Title: MGDG 34:1

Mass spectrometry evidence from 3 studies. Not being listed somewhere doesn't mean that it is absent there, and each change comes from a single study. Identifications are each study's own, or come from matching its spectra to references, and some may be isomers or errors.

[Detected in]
  leaf (Arabidopsis thaliana): 1 study
  root (Arabidopsis thaliana): 1 study
  kidney (Mus musculus): 1 study
  blood plasma (Mus musculus): 1 study
  retina (Mus musculus): 1 study
  cultured cells (Streptococcus pyogenes): 1 study

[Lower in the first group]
  leaves of hydroponically grown Arabidopsis thaliana Col-0 seedlings; nitrogen starvation (3 days) vs nitrogen-replete medium, wild type: 3x (n=4)